PTGDS (Prostaglandin-H2 D-isomerase), Homo sapiens

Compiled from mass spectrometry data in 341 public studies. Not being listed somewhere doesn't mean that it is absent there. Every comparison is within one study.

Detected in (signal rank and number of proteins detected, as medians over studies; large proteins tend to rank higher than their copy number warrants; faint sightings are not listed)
cerebrospinal fluid: #4 of 680 (34 studies, middle half 2 to 11)
aqueous humor: #8 of 700 (7 studies, 3 to 21)
urine: #8 of 670 (17 studies, middle half 4 to 13)
vitreous humor: #14 of 600 (4 studies, 4 to 34)
amniotic fluid: #27 of 1700 (2 studies, 22 to 32)
inner limiting membrane: #23 of 670 (1 study)
municipal wastewater influent (microbial community with Homo sapiens): #85 of 9000 (1 study)
lens capsule: #30 of 680 (2 studies, 25 to 34)
motor cortex: #63 of 3000 (1 study)
semen: #48 of 1300 (2 studies, 33 to 62)
epiretinal membrane: #49 of 1200 (1 study)
meninges: #130 of 2800 (2 studies, 74 to 180)
seminal plasma: #56 of 460 (2 studies, 41 to 70)
anterior lens capsule: #200 of 5500 (1 study)
brainstem: #190 of 4000 (1 study)
white matter: #180 of 2600 (5 studies, 130 to 900)
lung fibroblasts on scaffold: #87 of 390 (1 study)
cerebrospinal fluid (Homo sapiens with Streptococcus pneumoniae): #63 of 160 (1 study)
trigeminal ganglion: #240 of 2300 (1 study)
lens: #160 of 880 (2 studies, 150 to 180)
surgical drain fluid: #230 of 1700 (1 study)
retinal pigment epithelium: #460 of 7100 (1 study)
substantia nigra: #400 of 4800 (3 studies, 140 to 1400)
dorsolateral prefrontal cortex: #330 of 2800 (1 study)
amygdala: #260 of 1700 (1 study)
right atrial appendage: #480 of 3900 (1 study)
intracranial artery: #160 of 420 (1 study)
thoracic aorta: #660 of 6800 (1 study)
aortic valve: #530 of 3800 (1 study)
frontal cortex: #510 of 3500 (6 studies, 220 to 1400)
olfactory bulb: #490 of 3000 (2 studies, 280 to 710)
heart: #590 of 4200 (3 studies, 480 to 750)
uterine fluid: #480 of 2400 (1 study)
bronchoalveolar lavage fluid (Homo sapiens with Severe acute respiratory syndrome coronavirus 2): #260 of 720 (1 study)
blood plasma (Homo sapiens with Severe acute respiratory syndrome coronavirus 2): #170 of 290 (1 study)
left ventricle: #730 of 5000 (5 studies, 610 to 1100)
cerebellum: #610 of 3500 (4 studies, 300 to 980)
cerebral cortex: #770 of 5500 (5 studies, 38 to 1600)
follicular fluid: #340 of 980 (1 study)
sensorimotor cortex: #610 of 3200 (1 study)
bronchoalveolar lavage fluid: #400 of 1400 (4 studies, 190 to 580)
drain fluid: #420 of 1500 (1 study)
synovial fluid: #220 of 400 (2 studies, 200 to 240)
blood plasma: #240 of 440 (30 studies, middle half 200 to 250)
dermal interstitial fluid: #400 of 1300 (1 study)
blood serum: #240 of 440 (16 studies, middle half 210 to 270)
middle temporal gyrus: #650 of 3200 (1 study)
left atrium: #840 of 5300 (1 study)
left ventricle myocardium: #610 of 2700 (3 studies, 360 to 860)
right atrium: #890 of 5200 (2 studies)
brain: #850 of 4500 (4 studies, 320 to 1800)
hippocampus: #840 of 4100 (4 studies, 450 to 1400)
temporal cortex: #1000 of 4800 (2 studies, 880 to 1200)
meningioma: #480 of 1100 (1 study)
interventricular septum: #1100 of 5400 (1 study)
right ventricle myocardium: #790 of 2600 (1 study)
heart left ventricle: #860 of 3100 (5 studies, 610 to 1700)
breast: #1300 of 7300 (1 study)
blood: #490 of 950 (1 study)
articular cartilage: #990 of 3800 (2 studies, 270 to 1700)
high-grade glioma: #960 of 3500 (2 studies, 650 to 1300)
dentate gyrus: #1100 of 4900 (1 study)
entorhinal cortex: #1100 of 4800 (1 study)
premotor cortex: #1000 of 3700 (1 study)
carotid atherosclerotic plaque: #1200 of 4400 (1 study)
coronary artery: #520 of 880 (1 study)
left atrial appendage: #830 of 2200 (1 study)
wound fluid: #490 of 750 (1 study)
outer annulus fibrosus: #720 of 1500 (1 study)
CA1 region of hippocampus: #1400 of 5300 (1 study)
retina: #1200 of 4100 (2 studies, 1200 to 1300)
prefrontal cortex: #800 of 1600 (3 studies, 170 to 1800)
mitral valve: #1100 of 3000 (1 study)
lung: #1600 of 5800 (3 studies, 1400 to 3700)
iPSC-derived retinal pigment epithelium: #1800 of 7600 (1 study)
cultured adipocytes: #1600 of 6000 (1 study)
myotubes: #1100 of 2500 (1 study)
perirhinal cortex: #1500 of 4900 (1 study)
kidney: #1100 of 2500 (5 studies, 690 to 1800)
tear fluid: #1200 of 2700 (6 studies, 420 to 1700)
alveolar type 2 epithelial cells: #1200 of 2600 (1 study)
olfactory mucosa: #1400 of 3300 (1 study)
kidney tubulointerstitium: #2000 of 6800 (1 study)
sputum: #1000 of 1800 (2 studies, 360 to 1700)
sonicate fluid: #1000 of 1900 (2 studies, 630 to 1500)
cardiac microtissues: #1300 of 2800 (1 study)
skull: #1700 of 4200 (2 studies, 630 to 2700)
carotid artery: #1200 of 2200 (1 study)
myocardium: #1400 of 2800 (1 study)
lymph node perfusate: #1000 of 1500 (1 study)
prostate: #1400 of 2500 (2 studies, 1100 to 1600)
melanoma: #2200 of 6100 (2 studies, 2000 to 2500)
kidney cortex: #1900 of 4600 (2 studies, 1800 to 2100)
glomerulus: #1300 of 1900 (1 study)
medulloblastoma tumor: #2700 of 8300 (1 study)
sperm: #1500 of 2600 (7 studies, 190 to 2800)
glioblastoma: #2500 of 6400 (3 studies, 470 to 2600)
medulla oblongata: #1700 of 2900 (1 study)
midbrain organoids: #2500 of 6300 (1 study)
temporal lobe: #2000 of 3800 (1 study)
skin: #2000 of 3600 (4 studies, 1000 to 3200)
iris: #1800 of 2800 (1 study)
medulloblastoma: #3000 of 7700 (2 studies, 2700 to 3400)
melanoma tumor: #1900 of 2700 (1 study)
Purkinje cells: #2300 of 3400 (1 study)
occipital cortex: #2600 of 3800 (1 study)
skull bone marrow: #2800 of 4300 (1 study)
valve interstitial cells: #3900 of 7600 (1 study)
synovial membrane: #3800 of 7000 (1 study)
liver metastasis: #3900 of 7000 (1 study)
colorectal tumor: #5200 of 10000 (1 study)
adrenal gland: #4200 of 6300 (1 study)
cerebral organoids: #4500 of 6900 (2 studies, 3600 to 5400)
HEK293 cells: #5400 of 8200 (1 study)
head and neck squamous cell carcinoma tumor: #5700 of 9200 (1 study)

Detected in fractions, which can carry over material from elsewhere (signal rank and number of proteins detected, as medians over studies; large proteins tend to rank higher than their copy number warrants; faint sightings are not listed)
cerebrospinal fluid, depleted of abundant proteins: #2 of 730 (4 studies, 1 to 6)
aqueous humor, depleted of abundant proteins: #4 of 530 (1 study)
urine, light chain extract: #5 of 160 (1 study)
vitreous humor, depleted of abundant proteins: #11 of 210 (1 study)
cerebrospinal fluid, extracellular vesicles: #24 of 680 (2 studies, 19 to 29)
iPSC-derived astrocytes, culture medium: #59 of 3100 (1 study)
cerebrospinal fluid, bead-enriched fraction: #37 of 880 (1 study)
urine, extracellular vesicles: #58 of 960 (8 studies, middle half 33 to 180)
blood plasma, perchloric acid-soluble fraction: #50 of 660 (1 study)
adipocytes, culture medium: #86 of 1600 (1 study)
myotubes, culture medium: #110 of 2500 (1 study)
pancreatic stellate cells, culture medium: #84 of 1100 (1 study)
lung, insoluble fraction: #110 of 1400 (1 study)
SW480 cells, culture medium: #220 of 5100 (1 study)
cerebellum, extracellular matrix: #62 of 390 (1 study)
mesenchymal stromal cells, extracellular vesicles: #150 of 2200 (1 study)
brain white matter, myelin: #220 of 4600 (1 study)
frontal cortex, sarkosyl-insoluble fraction: #150 of 2100 (1 study)
prefrontal cortex, extracellular matrix: #65 of 350 (1 study)
adipose-derived stem cells, culture medium: #95 of 700 (1 study)
amniotic fluid, depleted of abundant proteins (Homo sapiens with Human cytomegalovirus): #110 of 960 (1 study)
cingulate gyrus, sarkosyl-insoluble fraction: #130 of 1100 (1 study)
hippocampus, RIPA buffer extract: #290 of 4200 (1 study)
bone marrow mesenchymal stromal cells, culture medium: #200 of 1900 (1 study)
hippocampus, lysis buffer extract: #310 of 4300 (1 study)
synovial fluid, depleted of abundant proteins: #100 of 350 (1 study)
cerebral cortex, microvessels: #420 of 6100 (1 study)
3D bone model, culture medium: #260 of 2300 (1 study)
blood plasma, depleted of abundant proteins: #190 of 1100 (11 studies, middle half 91 to 230)
angular gyrus, sarkosyl-insoluble fraction: #380 of 4000 (1 study)
blood serum, depleted of abundant proteins: #180 of 800 (4 studies, 33 to 230)
hippocampus, extracellular matrix: #140 of 500 (1 study)
Brodmann area 39 cortex, sarkosyl-insoluble fraction: #230 of 1200 (1 study)
brain, extracellular vesicles: #380 of 2400 (2 studies, 340 to 410)
amniotic fluid, extracellular vesicles: #480 of 3400 (2 studies, 470 to 490)
retina, lysis buffer extract: #580 of 4400 (1 study)
brain, total lysate: #310 of 1100 (1 study)
AsPC-1 cells, culture medium: #350 of 1300 (1 study)
cerebral organoids, extracellular vesicles: #350 of 1300 (1 study)
white matter, extracellular vesicles: #600 of 3500 (1 study)
angular gyrus, Sarkosyl-soluble fraction: #690 of 4000 (1 study)
stem cells from human exfoliated deciduous teeth, culture medium: #530 of 2100 (1 study)
brain microvessels, microvessels: #470 of 1600 (1 study)
dental pulp stem cells, culture medium: #670 of 2300 (1 study)
retina, RIPA buffer extract: #980 of 4600 (1 study)
spinal cord, synaptoneurosomes: #1100 of 5500 (1 study)
cerebral cortex, synaptoneurosomes: #1400 of 5400 (1 study)

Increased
albumin-depleted amniotic fluid from pregnant women | about 31-33 weeks vs about 20 weeks of gestation | 1.6× (n=7)
culture medium of human articular cartilage explants | inflammatory cytokines (TNF-alpha, IL-6, sIL-6R) vs untreated | 9.2× (n=3, technical repeats)
serum from human adults depleted of abundant proteins | 4 months after COVID-19 vs acute phase | 1.6× (n=16)
conditioned basal media from primary human coronary artery smooth muscle cells | L37AY40A mutant anastellin (30 µM, 24 h) vs untreated | 1.6× (n=3)
human monocyte-derived M1 macrophages (M-CSF differentiated, then LPS and IFN-γ for 2 days) | extracellular ORF8 (48 h) vs mock | 1.6× (n=3)
human pancreatic ductal adenocarcinoma cells | sotorasib (3 days) vs DMSO | 5.5× (n=3)
human pancreatic ductal adenocarcinoma cells | sotorasib plus JWJ-01-306 vs sotorasib alone (3 days) | 1.5× (n=3)
human pancreatic ductal adenocarcinoma cells | sotorasib (5 days) vs DMSO | 2.9× (n=3)
human pancreatic ductal adenocarcinoma cells | JWJ-01-306 (5 days) vs DMSO | 1.9× (n=3)
human pancreatic ductal adenocarcinoma cells | sotorasib plus JWJ-01-306 vs sotorasib alone (5 days) | 2.2× (n=3)
human PSN1 pancreatic cancer cells | JNJ-64619178 plus indisulam (96 h) vs DMSO | 1.9× (n=8)
human ReNcell neural stem cells differentiated into neurons | day 3 vs day 0 of neuronal induction, 2D culture | 2.1× (n=2)
human ReNcell neural stem cells differentiated into neurons | day 8 vs day 0 of neuronal induction, 2D culture | 2.1× (n=2)
human ReNcell neural stem cells differentiated into neurons | day 18 vs day 0 of neuronal induction, 2D culture | 2.5× (n=2)
human ReNcell neural stem cells differentiated into neurons | day 3 vs day 0 of neuronal induction, 3D culture | 2.9× (n=2)
human ReNcell neural stem cells differentiated into neurons | day 18 vs day 0 of neuronal induction, 3D culture | 2.8× (n=2)
post-mortem middle temporal lobe grey matter from human donors | early-onset Alzheimer's disease vs age-matched cognitively unimpaired younger controls | 1.8× (n=11)
urine of adult people | CKD stage 3 vs healthy controls | 3× (n=6)
urine of adult people | CKD stage 5 vs healthy controls | 2.5× (n=6)
urine of adult people | CKD stage 5 vs CKD stage 1 | 1.9× (n=9)
urine of people in living kidney transplantation | recipients 4 weeks after transplantation vs donors before transplantation | 2.8× (n=23)
urine of people in living kidney transplantation | recipients 1 year after transplantation vs donors before transplantation | 5.4× (n=4)
tissue-engineered human veins | reconditioning with whole blood vs decellularized | 8.6× (n=15)

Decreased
human A375 melanoma cells | vemurafenib (24 h) vs untreated | 2.4× (n=3)
adrenal gland tissue from children | adrenocortical tumour vs normal adrenal tissue | 2.1× (n=32)
high-abundance-protein-depleted serum from adult humans | COVID-19 patients vs healthy controls | 1.4× (n=7)
concentrated conditioned medium of human bone marrow-derived multipotent stromal cells cultured in serum-free medium | CHIR99021 vs untreated | 1.8× (n=4)
concentrated conditioned medium of human bone marrow-derived multipotent stromal cells cultured in serum-free medium | CHIR99021 plus IFN-gamma vs untreated | 2× (n=4)
concentrated conditioned medium of human bone marrow-derived multipotent stromal cells cultured in serum-free medium | CHIR99021 plus IFN-gamma vs IFN-gamma alone | 3.2× (n=4)
surgically resected breast tissue from patients with triple-negative breast cancer | triple-negative breast tumor vs matched adjacent non-tumor tissue | 4.4× (n=9)
brain microvessels isolated from post-mortem human cortex | development group (neonates and infants) vs children and adults | 34× (n=10)
cerebrospinal fluid from human donors | 0.1% blood spike-in vs no blood | 1.7× (n=4)
cerebrospinal fluid from human donors | 1% blood spike-in vs no blood | 9× (n=4)
cerebrospinal fluid from human patients | subarachnoid hemorrhage vs control | 2.4× (n=4)
left ventricular heart tissue of humans | Barth syndrome vs non-failing donors | 6× (n=13)
human Hep3B hepatoma cells with endogenous PNPLA3 (HiBiT-tagged) | PNPLA3-I148M vs wild-type PNPLA3 | 1.5× (n=8)
human induced pluripotent stem cells 201B7 vs human dermal fibroblasts HDF1388 in culture | iPSC 201B7 vs parental dermal fibroblasts | quantified only in Fibroblasts (n=3)
adjacent non-tumour kidney tissue from patients with chromophobe renal cell carcinoma | chromophobe renal cell carcinoma tumour vs adjacent healthy kidney tissue | quantified only in healthy kidney (n=10)
culture medium of human kidney PDGFRβ+ mesenchymal cells | TGF-β1 (48 h) vs untreated | 1.7× (n=3)
culture medium of human kidney PDGFRβ+ mesenchymal cells | TGF-β1 (72 h) vs untreated | 1.7× (n=3)
culture medium of human kidney PDGFRβ+ mesenchymal cells | TGF-β1 (96 h) vs untreated | 1.7× (n=3)
lung tissue of non-small cell lung cancer patients | lung tumor vs normal tumor-adjacent tissue | 1.7× (n=25)
early-stage non-small cell lung cancer tumours | large cell carcinoma vs adenocarcinoma | 1.3× (n=22)
early-stage non-small cell lung cancer tumours | large cell neuroendocrine carcinoma vs adenocarcinoma | 1.5× (n=10)
conditioned medium of immortalized Duchenne muscular dystrophy human myotubes | SETDB1 knockdown vs control siRNA, both with TGFb1 | 2.5× (n=3)
conditioned medium of human pancreatic stellate cells | SHP099 vs DMSO | 1.7× (n=3)
human induced pluripotent stem cell-derived retinal pigment epithelium monolayers | 12 h after enzymatic dissociation vs undissociated monolayer | 2.3× (n=3)
human induced pluripotent stem cell-derived retinal pigment epithelium monolayers | 48 h after enzymatic dissociation vs undissociated monolayer | 3.6× (n=3)
right ventricular myocardium of human hearts | HFrEF without right ventricular dysfunction vs non-failing donor hearts | 1.6× (n=10)
right ventricular myocardium of human hearts | HFrEF with right ventricular dysfunction vs non-failing donor hearts | 1.9× (n=10)
in vitro differentiated human SGBS adipocytes | rosiglitazone vs DMSO (8 days) | 1.5× (n=3)
in vitro differentiated human SGBS adipocytes | 10 µM TBBPS vs DMSO (8 days) | 2.1× (n=4)
in vitro differentiated human SGBS adipocytes | 10 µM TCBPA vs DMSO (8 days) | 1.8× (n=4)
full-thickness skin biopsies from leg wounds of healthy older adults | 2 days after wounding vs 1 day after wounding | 1.7× (n=14)
full-thickness skin biopsies from leg wounds of healthy older adults | 7 days after wounding vs 1 day after wounding | 2.1× (n=14)
postoperative abdominal drain fluid from patients after pancreatic surgery | postoperative leakage vs no leakage, day 1 after surgery | 1.7× (n=14)
vitreous humor of patients undergoing vitrectomy, depleted of abundant proteins | proliferative diabetic retinopathy vs idiopathic epiretinal membrane | 1.9× (n=4)
vitreous humor of patients undergoing vitrectomy, depleted of abundant proteins | proliferative diabetic retinopathy vs age-related macular degeneration | 1.8× (n=3)

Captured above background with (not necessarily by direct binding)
streptavidin-bead pull-downs from pooled human blood plasma | OxPAPC liposome pull-down vs PAPC liposome pull-down, CHAPS eluate | 4.5× (n=3)
primary high-grade serous ovarian cancer cells derived from patient ascites and cultured ex vivo | 3D spheres enriched for cancer stem cells vs adherent 2D culture | 4× (n=10)

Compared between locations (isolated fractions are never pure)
extracellular vesicles isolated by density gradient from postmortem brain tissue of individuals with Alzheimer's disease | density fraction 4 (endo-lysosomal-enriched EVs) vs fraction 1 (plasma membrane-enriched EVs) | 2× lower (n=8)
Homo sapiens culture medium | CAF secretome vs colorectal cancer cell secretome | 3.1× higher (n=9)
cortical brain tissue of healthy adult humans | isolated cerebral vessels vs bulk cortical tissue | 13× lower (n=4)
Homo sapiens cerebrospinal fluid | extracellular vesicles vs input CSF | 4× lower (n=2, technical repeats)
Homo sapiens extracellular vesicles | cerebrospinal fluid vs blood plasma, medulloblastoma patients | 12× higher (n=3)
Homo sapiens prefrontal cortex | large EVs vs small EVs, both from non-demented controls | 3.4× lower (n=3, technical repeats)
Homo sapiens | subacromial bursa vs supraspinatus tendon | 1.5× lower (n=7)
Homo sapiens | synovial fluid vs blood plasma | 2.1× higher (n=9)
Homo sapiens white matter | purified myelin vs white matter homogenate | 4.5× lower (n=2)
laser-microdissected formalin-fixed post-mortem human brain tissue | white matter vs cortex in control brain | 4.3× higher (n=3)